Title: TXNRD2, thioredoxin reductase 2, Sus scrofa

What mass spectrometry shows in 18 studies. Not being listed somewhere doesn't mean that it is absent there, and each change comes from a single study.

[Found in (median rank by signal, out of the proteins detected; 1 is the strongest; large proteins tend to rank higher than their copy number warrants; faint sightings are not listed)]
right ventricle  no. 600 of 5000 (1 study)
left ventricle  no. 670 of 5000 (1 study)
left atrium  no. 790 of 5200 (1 study)
right atrium  no. 790 of 5200 (1 study)
heart  no. 780 of 2400 (1 study)
kidney  no. 1000 of 3300 (1 study)
anterior pituitary cells  no. 1500 of 6400 (1 study)
heart left ventricle  no. 980 of 2400 (2 studies, 910 to 1000)
liver  no. 1500 of 5600 (1 study)
granulosa cells  no. 1400 of 4300 (1 study)
caudate nucleus  no. 1800 of 5100 (1 study)
pancreatic ductal organoids  no. 2400 of 8300 (1 study)
cerebral cortex  no. 1800 of 4600 (1 study)
pituitary gland  no. 2200 of 6400 (1 study)
lung  no. 2000 of 4600 (1 study)
skeletal muscle  no. 1600 of 3000 (1 study)
duodenum  no. 1800 of 3500 (1 study)
lung  no. 2600 of 6100 (1 study)
longissimus dorsi muscle  no. 2400 of 5100 (1 study)
distal colon  no. 1900 of 3200 (1 study)
proximal colon  no. 2200 of 3500 (1 study)
stomach pylorus  no. 2100 of 3000 (1 study)
cecum  no. 2400 of 3500 (1 study)
pancreas  no. 3400 of 6500 (2 studies, 3200 to 3500)

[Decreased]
6 months vs 0 months old, small-body Lijiang pigs — longissimus dorsi muscle of small-body Lijiang pigs — 2.4x (n=3)
Duchenne muscular dystrophy model (DMD exon 52 deletion) vs wild type — skeletal muscle (tibialis cranialis) of 3.5-month-old pigs — 1.9x (n=3)